Nucleolysin TIAR (Tial1) in Rattus norvegicus [Q5BJN3]

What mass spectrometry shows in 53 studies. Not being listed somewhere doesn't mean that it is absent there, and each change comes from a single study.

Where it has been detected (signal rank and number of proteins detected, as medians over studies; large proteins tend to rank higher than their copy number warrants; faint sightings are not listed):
cultured neuronal cells  rank 930 of 6300 (1 study)
INS-1E cells  rank 1200 of 10000 (1 study)
INS-1 cells  rank 1200 of 5000 (1 study)
oligodendrocyte precursor cells  rank 1100 of 3400 (1 study)
NR8383 cells  rank 1400 of 6000 (1 study)
heart primordium  rank 1700 of 7200 (1 study)
prostate  rank 1200 of 3900 (1 study)
R28 cells  rank 1300 of 4200 (1 study)
medial prefrontal cortex  rank 1500 of 4500 (1 study)
cerebellum molecular layer  rank 1600 of 5100 (1 study)
primitive heart tube  rank 1900 of 7100 (1 study)
thymus  rank 1400 of 3800 (1 study)
testis  rank 1700 of 5600 (1 study)
nucleus accumbens  rank 1800 of 5900 (2 studies, 1300 to 2300)
astrocytes  rank 1500 of 3700 (1 study)
lung  rank 2200 of 7600 (2 studies, 1800 to 2700)
kidney  rank 2200 of 7300 (3 studies, 2100 to 2900)
RCS cells  rank 1500 of 3400 (1 study)
cortical neurons  rank 1800 of 4700 (1 study)
bone marrow mesenchymal stromal cells  rank 2300 of 7300 (1 study)
glomerulus  rank 2200 of 6200 (1 study)
heart left ventricle  rank 1700 of 3400 (1 study)
atrial cardiomyocytes  rank 1900 of 4400 (1 study)
cardiomyocytes  rank 2200 of 4700 (2 studies, 2000 to 2300)
medial amygdala  rank 2100 of 4500 (1 study)
kidney tubules  rank 2500 of 5900 (1 study)
PC12 cells  rank 2000 of 3700 (2 studies, 1600 to 2300)
frontal cortex  rank 2500 of 5800 (2 studies, 1800 to 3300)
brain  rank 2600 of 6100 (2 studies)
liver  rank 2100 of 3900 (4 studies, 1800 to 2700)
cerebellar white matter  rank 2400 of 4900 (1 study)
submandibular gland  rank 2300 of 4700 (1 study)
right atrium  rank 2600 of 5700 (1 study)
left atrium  rank 2800 of 5600 (1 study)
neurointermediate lobe of pituitary  rank 3300 of 7400 (2 studies, 2900 to 3700)
right ventricle  rank 2800 of 5300 (1 study)
left ventricle  rank 2900 of 5400 (1 study)
skeletal muscle  rank 2300 of 3400 (1 study)
neocortex  rank 2300 of 3300 (1 study)
hippocampus  rank 2800 of 4800 (7 studies, 1900 to 3500)
spinal cord  rank 3400 of 6700 (2 studies, 2700 to 4100)
heart  rank 3100 of 5500 (4 studies, 2600 to 3700)
trigeminal ganglion  rank 3100 of 4800 (1 study)

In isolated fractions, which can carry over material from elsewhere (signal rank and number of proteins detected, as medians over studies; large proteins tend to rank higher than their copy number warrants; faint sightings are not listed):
forebrain, nucleus  rank 200 of 850 (1 study)
INS-1E cells, nucleus  rank 710 of 9300 (1 study)
INS-1E cells, membranes  rank 1100 of 9300 (1 study)
cultured neuronal cells, culture medium  rank 850 of 2900 (1 study)
liver, microsomes  rank 1400 of 5400 (1 study)
INS-1E cells, cytoplasm  rank 1600 of 6800 (1 study)

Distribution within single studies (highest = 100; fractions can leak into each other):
testis 100, lung 92, kidney 81, skeletal muscle 50
fractions of INS-1E cells: nucleus 100, membranes 33, whole 33, cytoplasm 24

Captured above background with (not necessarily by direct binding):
UV crosslinked vs non-crosslinked, phenylephrine-treated cells, in RNA-interactome-capture pull-downs from cultured neonatal rat cardiomyocytes: 2.6-fold (n=2)

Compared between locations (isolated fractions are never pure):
cytoplasm vs total lysate, in Rattus norvegicus INS-1E cells: 1.7-fold lower (n=3)
nucleus vs total lysate, in Rattus norvegicus INS-1E cells: 2.7-fold higher (n=3)